== Tadalafil analogue compound 16 versus vehicle in P. falciparum-infected red blood cells ==

Trophozoite-stage Plasmodium falciparum 3D7 inside human red blood cells were purified magnetically and treated for 2.5 hours with tadalafil analogue compound 16 at ten times its IC50, or with DMSO. Tadalafil inhibits human phosphodiesterase 5, and some of its stereochemically defined analogues block parasite growth by an unknown mechanism.

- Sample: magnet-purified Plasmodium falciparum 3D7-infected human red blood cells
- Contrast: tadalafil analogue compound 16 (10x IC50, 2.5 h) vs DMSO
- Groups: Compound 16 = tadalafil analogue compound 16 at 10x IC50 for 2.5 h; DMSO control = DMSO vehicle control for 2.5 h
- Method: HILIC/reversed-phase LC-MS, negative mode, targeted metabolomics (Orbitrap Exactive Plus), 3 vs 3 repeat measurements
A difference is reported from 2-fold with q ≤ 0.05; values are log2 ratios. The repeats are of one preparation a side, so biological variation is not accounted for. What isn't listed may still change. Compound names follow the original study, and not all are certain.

Of 137 compounds compared, 1 was higher and 2 lower in “Compound 16” than in “DMSO control”.

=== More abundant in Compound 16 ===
- Pro-Glu-Glu  +1.0, 3/3 agree

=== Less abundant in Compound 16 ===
- Pro-Val-Asn-Phe  -1.6, 3/3 agree
- Pipecolic acid  -1.2, 3/3 agree

A handful of metabolites pass the test, and hemoglobin-derived peptides move in opposite directions: Pro-Glu-Glu rises while Pro-Val-Asn-Phe falls. Pipecolic acid, a lysine breakdown product, is also lower. The response is mild overall. Replicates are technical repeats plated from one purified culture per condition.